Carcinoembryonic antigen-related cell adhesion molecule 5 (si:ch211-264f5.6) in Danio rerio [E9QJI4]

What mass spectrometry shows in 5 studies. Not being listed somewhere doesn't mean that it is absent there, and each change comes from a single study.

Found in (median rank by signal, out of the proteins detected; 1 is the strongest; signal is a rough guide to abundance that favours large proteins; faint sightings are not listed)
larval trunk | #1200 of 5700 (1 study)
sperm | #1300 of 4700 (1 study)
larva | #1600 of 6000 (1 study)
endothelial cells | #990 of 2000 (1 study)
embryo | #3400 of 7700 (1 study)